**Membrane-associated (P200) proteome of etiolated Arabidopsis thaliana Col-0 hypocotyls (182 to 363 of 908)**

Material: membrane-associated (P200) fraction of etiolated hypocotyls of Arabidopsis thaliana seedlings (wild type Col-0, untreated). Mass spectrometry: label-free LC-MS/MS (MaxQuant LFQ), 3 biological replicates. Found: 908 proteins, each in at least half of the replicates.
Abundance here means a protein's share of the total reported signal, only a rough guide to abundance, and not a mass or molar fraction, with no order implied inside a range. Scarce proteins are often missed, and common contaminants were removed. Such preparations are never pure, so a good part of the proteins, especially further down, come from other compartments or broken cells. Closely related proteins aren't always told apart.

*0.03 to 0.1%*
gene,protein_id,name,annotated_in
AAC2,P40941,"ADP,ATP carrier protein 2, mitochondrial",mitochondrion
ABCG36,Q9XIE2,ABC transporter G family member 36,cell membrane and Golgi
ACO2,Q41931,1-aminocyclopropane-1-carboxylate oxidase 2,
ACO3,Q9SIB9,"Aconitate hydratase 3, mitochondrial",mitochondrion and cytoplasm
AIR12,Q94BT2,Auxin-induced in root cultures protein 12,cell membrane
AMC4,O64517,Metacaspase-4,cytoplasm and cytosol
ANN4,Q9ZVJ6,Annexin D4,
APS1,Q9LIK9,"ATP sulfurylase 1, chloroplastic",plastid and chloroplast
APX3,Q42564,L-ascorbate peroxidase 3,peroxisome and glyoxysome membrane
ASP1,P46643,"Aspartate aminotransferase, mitochondrial",mitochondrion
ASP3,P46644,"Aspartate aminotransferase 3, chloroplastic",plastid and chloroplast
At1g07660,P59259,Histone H4,nucleus and chromosome
At1g09640,O04487,Probable elongation factor 1-gamma 1,
At1g10590,AT1G10590,At1g10590/F20B24_1,
At1g24360,P33207,"3-oxoacyl-[acyl-carrier-protein] reductase, chloroplastic",plastid and chloroplast
At1g26850,B9DFI7,Probable methyltransferase PMT2,Golgi
At1g29470,Q6NPR7,Probable methyltransferase PMT24,Golgi
At1g41830,AT1G41830,AT1G41830 protein,
At1g57720,Q9FVT2,Probable elongation factor 1-gamma 2,
At1g73230,Q9CAT7,Nascent polypeptide-associated complex subunit beta,
At1g78850/At1g78860,Q9ZVA4,EP1-like glycoprotein 3,secreted and cell wall
At1g79010,Q42599,"NADH dehydrogenase [ubiquinone] iron-sulfur protein 8-A, mitochondrial",mitochondrion
At2g20760,Q9SKU1,Clathrin light chain 1,cytoplasmic vesicle membrane and membrane
At2g21160,P45434,Translocon-associated protein subunit alpha,endoplasmic reticulum
At2g28490,Q9SK09,Vicilin-like seed storage protein At2g28490,
At2g31390,Q9SID0,Probable fructokinase-1,
AT3G07480.1,AT3G07480.1,,
At3g13930,Q8RWN9,"Dihydrolipoyllysine-residue acetyltransferase component 2 of pyruvate dehydrogenase complex, mitochondrial",mitochondrion
At3g17520,AT3G17520,Late embryogenesis abundant protein (LEA) family protein,
At3g20820,AT3G20820,Leucine-rich repeat-containing N-terminal plant-type domain-containing protein,
At3g62290,AT3G62290,AT3G62290 protein,
At4g02580,O22769,"NADH dehydrogenase [ubiquinone] flavoprotein 2, mitochondrial",mitochondrion
At4g10480,Q9SZY1,Nascent polypeptide-associated complex subunit alpha-like protein 4,
At4g22670,Q93YR3,FAM10 family protein At4g22670,
At4g32260,AT4G32260,ATPase b'-subunit,
At4g34450,Q0WW26,Coatomer subunit gamma,cytoplasm and Golgi
At4g36700,F4JQG6,Vicilin-like seed storage protein At4g36700,
At5g07030,AT5G07030,Peptidase A1 domain-containing protein,
AT5G08060.1,AT5G08060.1,,
At5g08530,Q9FNN5,"NADH dehydrogenase [ubiquinone] flavoprotein 1, mitochondrial",mitochondrion
At5g11420,Q9LYE7,BIIDXI-like protein At5g11420,secreted and cell wall
At5g16590,Q9FMD7,Probable inactive receptor kinase At5g16590,cell membrane
AT5G26260.1,AT5G26260.1,,
At5g26280,AT5G26280,AT5g26280/T19G15_130,
At5g47030,Q96252,"ATP synthase subunit delta', mitochondrial",mitochondrion
ATPC,Q96250,"ATP synthase subunit gamma, mitochondrial",mitochondrion
ATPC1,Q01908,"ATP synthase gamma chain 1, chloroplastic",plastid and chloroplast
atpF,P56759,"ATP synthase subunit b, chloroplastic",plastid and chloroplast
ATR1,Q9SB48,NADPH--cytochrome P450 reductase 1,endoplasmic reticulum
ATR2,Q9SUM3,NADPH--cytochrome P450 reductase 2,endoplasmic reticulum
AXS1,Q9ZUY6,UDP-D-apiose/UDP-D-xylose synthase 1,cytoplasm
BTF3,Q9SMW7,Basic transcription factor 3,
CAS1,P38605,Cycloartenol synthase,
CCOAOMT1,O49499,Caffeoyl-CoA O-methyltransferase 1,
CGR2,Q9M2Y6,Probable pectin methylesterase CGR2,Golgi
ChlADR1,Q9FZ42,"NADPH-dependent aldehyde reductase 1, chloroplastic",plastid and chloroplast
CICDH,Q9SRZ6,Cytosolic isocitrate dehydrogenase [NADP],cytoplasm and cytosol
CIP1,F4JZY1,COP1-interactive protein 1,cell membrane and cytoplasm
CLPC1,Q9FI56,"Chaperone protein ClpC1, chloroplastic",plastid and chloroplast
CML13,Q94AZ4,Probable calcium-binding protein CML13,
COX6B-1,Q9S7L9,Cytochrome c oxidase subunit 6b-1,mitochondrion
CP12-1,O22914,"Calvin cycle protein CP12-1, chloroplastic",plastid and chloroplast
CP29B,Q9ZUU4,"RNA-binding protein CP29B, chloroplastic",plastid and chloroplast
CP31A,Q04836,"31 kDa ribonucleoprotein, chloroplastic",plastid and chloroplast
CPN10,P34893,"10 kDa chaperonin, mitochondrial",mitochondrion
CPN20,O65282,"20 kDa chaperonin, chloroplastic",plastid and chloroplast
CPN60,P29197,"Chaperonin CPN60, mitochondrial",mitochondrion
CSD1,P24704,Superoxide dismutase [Cu-Zn] 1,cytoplasm and cytosol
CSP4,Q38896,Cold shock domain-containing protein 4,cytoplasm and nucleus
CSP41B,Q9SA52,"Chloroplast stem-loop binding protein of 41 kDa b, chloroplastic",plastid and chloroplast
CYP19-1,Q38900,Peptidyl-prolyl cis-trans isomerase CYP19-1,cytoplasm
DTC,Q9C5M0,Mitochondrial dicarboxylate/tricarboxylate transporter DTC,mitochondrion
EBP1,Q96327,ERBB-3 BINDING PROTEIN 1,nucleus
ELF5A-2,Q93VP3,Eukaryotic translation initiation factor 5A-2,cytoplasm and nucleus
ENODL8,Q6NLD7,Early nodulin-like protein 8,cell membrane
FBA1,Q9SJU4,"Fructose-bisphosphate aldolase 1, chloroplastic",plastid and chloroplast
FBA3,Q9ZU52,"Fructose-bisphosphate aldolase 3, chloroplastic",plastid and chloroplast
FBA6,Q9SJQ9,"Fructose-bisphosphate aldolase 6, cytosolic",cytoplasm and cytosol
FDH,Q570B4,3-ketoacyl-CoA synthase 10,endoplasmic reticulum
FLA1,Q9FM65,Fasciclin-like arabinogalactan protein 1,secreted and extracellular space
FQR1,Q9LSQ5,NAD(P)H dehydrogenase (quinone) FQR1,cell membrane
FTSH5,Q9FH02,"ATP-dependent zinc metalloprotease FTSH 5, chloroplastic",plastid and chloroplast
GCP1,Q94B08,Germination-specific cysteine protease 1,
GDCST,O65396,"Aminomethyltransferase, mitochondrial",mitochondrion
GDPDL3,Q9SZ11,Glycerophosphodiester phosphodiesterase GDPDL3,cell membrane
GDPDL4,Q9FJ62,Glycerophosphodiester phosphodiesterase GDPDL4,cell membrane
GLDP1,Q94B78,"Glycine dehydrogenase (decarboxylating) 1, mitochondrial",mitochondrion
GLL22,Q1H583,GDSL esterase/lipase 22,secreted
GLN1-1,Q56WN1,Glutamine synthetase cytosolic isozyme 1-1,cytoplasm
GLU1,Q9ZNZ7,"Ferredoxin-dependent glutamate synthase 1, chloroplastic/mitochondrial",plastid and chloroplast
GSTF9,O80852,Glutathione S-transferase F9,cytoplasm and cytosol
GSTU20,Q8L7C9,Glutathione S-transferase U20,nucleus and cytoplasm
HSP70-14,Q9S7C0,Heat shock 70 kDa protein 14,cytoplasm and nucleus
HSP70-3,O65719,Heat shock 70 kDa protein 3,cytoplasm and nucleus
HSP70-6,Q9STW6,"Heat shock 70 kDa protein 6, chloroplastic",plastid and chloroplast
HSP90-7,Q9STX5,Endoplasmin homolog,endoplasmic reticulum
IDH5,Q945K7,"Isocitrate dehydrogenase [NAD] catalytic subunit 5, mitochondrial",mitochondrion
LAP1,P30184,Leucine aminopeptidase 1,cytoplasm
LHCB4.1,Q07473,"Chlorophyll a-b binding protein CP29.1, chloroplastic",plastid and chloroplast
LHCB4.2,Q9XF88,"Chlorophyll a-b binding protein CP29.2, chloroplastic",plastid and chloroplast
MDAR5,P92947,"Monodehydroascorbate reductase, chloroplastic/mitochondrial",plastid and chloroplast
METK4,Q9LUT2,S-adenosylmethionine synthase 4,cytoplasm
MLP28,Q9SSK9,MLP-like protein 28,
MPPalpha1,Q9ZU25,"Probable mitochondrial-processing peptidase subunit alpha-1, mitochondrial",mitochondrion
MS2,Q9SRV5,5-methyltetrahydropteroyltriglutamate--homocysteine methyltransferase 2,cytoplasm and cytosol
NAD9,Q95748,NADH dehydrogenase [ubiquinone] iron-sulfur protein 3,mitochondrion
NAP1;2,Q9ZUP3,Nucleosome assembly protein 1;2,nucleus and cytoplasm
NRS/ER,Q9LQ04,"Bifunctional dTDP-4-dehydrorhamnose 3,5-epimerase/dTDP-4-dehydrorhamnose reductase",
NTF2,Q9FME2,Nuclear transport factor 2,cytoplasm and nucleus
OBAP1A,Q9ZVY7,Oil body-associated protein 1A,lipid droplet
PAB8,Q9FXA2,Polyadenylate-binding protein 8,cytoplasm and nucleus
PAF1/PAF2,P34066,Proteasome subunit alpha type-1-A,cytoplasm and nucleus
PAP85,Q9LUJ7,Vicilin-like seed storage protein At3g22640,
PDH2,Q38799,"Pyruvate dehydrogenase E1 component subunit beta-1, mitochondrial",mitochondrion
PDIL1-2,Q9SRG3,Protein disulfide isomerase-like 1-2,endoplasmic reticulum
PDIL1-4,Q9FF55,Protein disulfide isomerase-like 1-4,endoplasmic reticulum and Golgi
PER12,Q96520,Peroxidase 12,secreted and vacuole
PER3,O23044,Peroxidase 3,secreted
PER69,Q96511,Peroxidase 69,secreted
petA,P56771,Cytochrome f,plastid and chloroplast
PGK3,Q9SAJ4,"Phosphoglycerate kinase 3, cytosolic",cytoplasm
PIP2-1,P43286,Aquaporin PIP2-1,cell membrane
PIP2-7,P93004,Aquaporin PIP2-7,cell membrane
PMDH2,Q9ZP05,"Malate dehydrogenase 2, peroxisomal",peroxisome
PME3,O49006,Pectinesterase/pectinesterase inhibitor 3,secreted and extracellular space
PPI1,O23144,Proton pump-interactor 1,cell membrane and endoplasmic reticulum
PRF1,Q42449,Profilin-1,cytoplasm and cytoskeleton
PRXIIB,Q9XEX2,Peroxiredoxin-2B,cytoplasm
PSAD2/psaD1,Q9SA56,"Photosystem I reaction center subunit II-2, chloroplastic",plastid and chloroplast
PSBQ2,Q41932,"Oxygen-evolving enhancer protein 3-2, chloroplastic",plastid and chloroplast
QCR7-1,Q9SUU5,"Cytochrome b-c1 complex subunit 7-1, mitochondrial",mitochondrion
QCR9,Q9LXJ2,"Cytochrome b-c1 complex subunit 9, mitochondrial",mitochondrion
RABB1C,P92963,Ras-related protein RABB1c,cell membrane
RABG3F/RABG3E,Q9LS94,Ras-related protein RABG3f,endosome membrane and vacuole
RABH1B/RABH1E/RABH1D/…,O80501,Ras-related protein RABH1b,Golgi and cytoplasm
RACK1B,Q9C4Z6,Small ribosomal subunit protein RACK1y,
RANBP1A,Q9LMK7,Ran-binding protein 1 homolog a,nucleus and nuclear pore complex
RGGC,Q9LVT8,RGG repeats nuclear RNA binding protein C,nucleus and cytoplasm
RPL10A,Q93VT9,Large ribosomal subunit protein uL16z,cytoplasm and nucleus
RPL10AB,P59230,Large ribosomal subunit protein uL1y,
RPL13B,P41127,Large ribosomal subunit protein eL13z,cytoplasm
RPL14B,Q9T043,Large ribosomal subunit protein eL14y,
RPL15B/RPL15A,Q8VYF1,Large ribosomal subunit protein eL15y,
RPL19A,Q9SRX2,Large ribosomal subunit protein eL19x,
RPL22B,Q9M9W1,Large ribosomal subunit protein eL22z,
RPL26A,P51414,Large ribosomal subunit protein uL24z,
RPL38A,O22860,Large ribosomal subunit protein eL38z/eL38y,
RPL4D,P49691,Large ribosomal subunit protein uL4y,
RPL8A,P46286,Large ribosomal subunit protein uL2z,cytoplasm
RPL9B,P49209,Large ribosomal subunit protein uL6z/uL6y,
RPN12A,Q9SGW3,26S proteasome non-ATPase regulatory subunit 8 homolog A,
RPP1C,Q8LEQ0,Large ribosomal subunit protein P1y,
RPS10B,Q9FFS8,Small ribosomal subunit protein eS10y,cytoplasm
RPS14B,Q9CAX6,Small ribosomal subunit protein uS11y,cytoplasm
RPS15AA,P42798,Small ribosomal subunit protein uS8z/uS8w,cytoplasm
RPS18A,P34788,Small ribosomal subunit protein uS13z/uS13y/uS13x,cytoplasm
RPS20A,P49200,Small ribosomal subunit protein uS10z/uS10x,
RPS21C,Q3E902,Small ribosomal subunit protein eS21y,
RPS28A,Q9SR73,Small ribosomal subunit protein eS28z/eS28y,
RPS3AB,Q42262,Small ribosomal subunit protein eS1y,cytoplasm
RPS4B/RPS4A/RPS4D,P49204,Small ribosomal subunit protein eS4y,cytoplasm
RPS6B,P51430,Small ribosomal subunit protein eS6y,
RPS9B,Q9LXG1,Small ribosomal subunit protein uS4z,
RPT5A/RPT5B,Q9SEI2,26S proteasome regulatory subunit 6A homolog A,cytoplasm and nucleus
SBTI1.1,Q84WS0,Subtilisin-like protease SBT1.1,secreted and extracellular space
SHM1,Q9SZJ5,"Serine hydroxymethyltransferase 1, mitochondrial",mitochondrion and cytoplasm
SSL9,Q9M1J6,Protein STRICTOSIDINE SYNTHASE-LIKE 9,vacuole
STL2P,Q39221,SEC12-like protein 2,endoplasmic reticulum and Golgi
TCTP1,P31265,Translationally-controlled tumor protein 1,cytoplasm and cytosol
TIF3I1,Q38884,Eukaryotic translation initiation factor 3 subunit I,cytoplasm
TIL,Q9FGT8,Temperature-induced lipocalin-1,cell membrane and cytoplasm
TMN12,F4JRE0,Transmembrane 9 superfamily member 12,endosome membrane and Golgi
TMN9,Q9C5N2,Transmembrane 9 superfamily member 9,endosome membrane and Golgi
TPP2,F4JVN6,Tripeptidyl-peptidase 2,
TUBB4,P24636,Tubulin beta-4 chain,cytoplasm and cytoskeleton
TUBB5,P29513,Tubulin beta-5 chain,cytoplasm and cytoskeleton
TUBB8,P29516,Tubulin beta-8 chain,cytoplasm and cytoskeleton
TUFA,P17745,"Elongation factor Tu, chloroplastic",plastid and chloroplast
UGD3,Q9LF33,UDP-glucose 6-dehydrogenase 3,
VLN2,O81644,Villin-2,cytoplasm and cytoskeleton
XTH17,O80803,Probable xyloglucan endotransglucosylase/hydrolase protein 17,secreted and cell wall
XYLA,Q9FKK7,Xylose isomerase,